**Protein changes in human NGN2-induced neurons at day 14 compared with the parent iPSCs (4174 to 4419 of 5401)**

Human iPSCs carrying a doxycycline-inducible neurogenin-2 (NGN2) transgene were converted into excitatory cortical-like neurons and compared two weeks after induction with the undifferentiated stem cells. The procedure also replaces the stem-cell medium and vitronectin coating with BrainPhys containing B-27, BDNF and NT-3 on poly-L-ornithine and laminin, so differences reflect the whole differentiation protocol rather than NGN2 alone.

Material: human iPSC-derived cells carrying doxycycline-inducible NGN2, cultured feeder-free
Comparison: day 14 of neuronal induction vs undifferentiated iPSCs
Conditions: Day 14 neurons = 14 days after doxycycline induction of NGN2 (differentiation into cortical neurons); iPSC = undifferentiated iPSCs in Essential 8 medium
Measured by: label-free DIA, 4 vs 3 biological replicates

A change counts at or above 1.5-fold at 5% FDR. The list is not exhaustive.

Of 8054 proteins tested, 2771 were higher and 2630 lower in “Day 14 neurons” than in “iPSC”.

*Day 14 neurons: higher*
PXK: 1.9×
EIF2B3: 1.9×
PDHA1: 1.9×
ATP11B: 1.9×
ACAD9: 1.9×
FBXW2: 1.9×
PSEN1: 1.9×
ADK: 1.9×
HSPA1A/HSPA1B: 1.9×
DCAKD: 1.9×
NF1: 1.9×
MTFMT: 1.9×
ADGRG2: 1.9×
EIF4G3: 1.9×
UNK: 1.9×
SELENOT: 1.9×
NUDT2: 1.9×
NUCB2: 1.9×
TLE4: 1.9×
PDHB: 1.9×
PPP2R5C: 1.9×
ARL15: 1.9×
LMAN1: 1.9×
PNPLA4: 1.9×
PIGH: 1.9×
SBK1: 1.9×
RFX3: 1.9×
ITM2B: 1.9×
KATNB1: 1.9×
ADPRM: 1.9×
SKIC2: 1.9×
BLMH: 1.9×
SURF1: 1.9×
JMJD6: 1.9×
SUGP2: 1.9×
HOMER2: 1.9×
HADHB: 1.9×
GFM2: 1.9×
ALG13: 1.9×
ABI2: 1.9×
AMOT: 1.9×
BLOC1S2: 1.9×
GPD2: 1.9×
WDR54: 1.9×
AKR1A1: 1.9×
SCO2: 1.9×
PI4KB: 1.9×
TPRG1L: 1.9×
LYPLA2: 1.9×
MYO1B: 1.9×
ETHE1: 1.9×
NDUFB6: 1.9×
GOLT1B: 1.9×
SPATA20: 1.9×
OPA1: 1.9×
NDUFAF6: 1.9×
VAMP4: 1.9×
TBC1D9B: 1.9×
SLC39A10: 1.9×
UPRT: 1.9×
KLHL26: 1.9×
TBK1: 1.9×
CLCN7: 1.9×
CLMP: 1.9×
KLHL11: 1.9×
HIBADH: 1.9×
KGD4: 1.9×
ACBD5: 1.9×
THBS2: 1.9×
ARF6: 1.9×
PHF21A: 1.9×
TNPO2: 1.9×
TMEM106B: 1.9×
ATAD1: 1.9×
TERF2: 1.9×
BTBD9: 1.9×
FAAP100: 1.9×
HS1BP3: 1.9×
UQCRQ: 1.9×
IP6K1: 1.9×
GRK2: 1.9×
RSBN1: 1.9×
GPRASP2: 1.9×
EEIG2: 1.9×
PTDSS1: 1.9×
CKM: 1.9×
NDUFV2: 1.9×
CISD1: 1.9×
NAB2: 1.9×
EXOC7: 1.9×
TPP1: 1.9×
TEX2: 1.9×
PALM3: 1.9×
NDUFB1: 1.9×
DAB2IP: 1.9×
RAB32: 1.9×
MANEA: 1.9×
DBNL: 1.9×
GK: 1.9×
WDR81: 1.8×
ARHGAP5: 1.8×
POTEJ: 1.8×
PIGQ: 1.8×
EMC6: 1.8×
PDK2: 1.8×
ECH1: 1.8×
CELSR2: 1.8×
MTOR: 1.8×
NDUFS1: 1.8×
TLE5: 1.8×
FLCN: 1.8×
PIGA: 1.8×
DYNLL1: 1.8×
KAT6A: 1.8×
CCDC28B: 1.8×
LETM1: 1.8×
TGFBR1: 1.8×
GGA1: 1.8×
WDR91: 1.8×
MICOS13: 1.8×
NUBP1: 1.8×
TAOK1: 1.8×
ABHD11: 1.8×

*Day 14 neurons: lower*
CCNT1: 1.9×
PUS3: 1.9×
RPL36A/RPL36AL: 1.9×
TPD52L2: 1.9×
ZNF598: 1.9×
PRPF40A: 1.9×
EIF3E: 1.9×
RFX1: 1.9×
CEP135: 1.9×
ASDURF: 1.9×
PLEC: 1.9×
TFRC: 1.9×
SUPT5H: 1.9×
RBM8A: 1.9×
CTR9: 1.8×
CLK2: 1.8×
MIOS: 1.8×
NSMCE2: 1.8×
ZMYM4: 1.8×
PCGF2: 1.8×
RSAD1: 1.8×
POLR2L: 1.8×
RBBP5: 1.8×
MTHFD1: 1.8×
DDX28: 1.8×
ARID1A: 1.8×
STARD7: 1.8×
STX18: 1.8×
UTP23: 1.8×
RPS6KA1: 1.8×
RPL9: 1.8×
RTF1: 1.8×
THUMPD3: 1.8×
SEPTIN9: 1.8×
NME2: 1.8×
PPP4C: 1.8×
CPSF4: 1.8×
RNF213: 1.8×
IPO8: 1.8×
CCNL2: 1.8×
PMM2: 1.8×
MSL1: 1.8×
BRD3: 1.8×
BICRA: 1.8×
POFUT1: 1.8×
TSNAX: 1.8×
RPS9: 1.8×
YRDC: 1.8×
TNRC6B: 1.8×
UBE2E2: 1.8×
RPL26: 1.8×
MFGE8: 1.8×
INSIG1: 1.8×
RPL14: 1.8×
DDB1: 1.8×
ALKBH7: 1.8×
RIOK1: 1.8×
RBMX: 1.8×
ZMAT2: 1.8×
KANSL2: 1.8×
RPL17: 1.8×
GIGYF1: 1.8×
SUGP1: 1.8×
ISCA2: 1.8×
USO1: 1.8×
LRBA: 1.8×
PA2G4: 1.8×
SF3B3: 1.8×
RPL22: 1.8×
ZNF384: 1.8×
GNL3L: 1.8×
LRRC42: 1.8×
RNASEH1: 1.8×
FOXP4: 1.8×
DPH1: 1.8×
PDIA4: 1.8×
UPF3B: 1.8×
NUP58: 1.8×
HPS3: 1.8×
XRCC4: 1.8×
PHF20: 1.8×
PHF20L1: 1.8×
FAM118B: 1.8×
INTS9: 1.8×
GOLPH3: 1.8×
UIMC1: 1.8×
DDT: 1.8×
DNAAF10: 1.8×
U2AF2: 1.8×
NAMPT: 1.8×
GOLGB1: 1.8×
ZNHIT2: 1.8×
NUDT15: 1.8×
DEK: 1.8×
HSP90AB1: 1.8×
ELP5: 1.8×
RPL35A: 1.8×
CEP85: 1.8×
STRBP: 1.8×
SMAD3: 1.8×
STEEP1: 1.8×
NHERF2: 1.8×
PHYH: 1.8×
RPS19BP1: 1.8×
UNG: 1.8×
FCF1: 1.8×
METTL17: 1.8×
PDAP1: 1.8×
INO80C: 1.8×
SORT1: 1.8×
RPL18A: 1.8×
MAK16: 1.8×
MTMR12: 1.8×
ILF2: 1.8×
RPL36: 1.8×
STEAP3: 1.8×
MIPEP: 1.8×
XIAP: 1.8×
ITGAV: 1.8×
SF3B4: 1.8×
PARP2: 1.8×
UBE2L3: 1.8×
PRKD2: 1.8×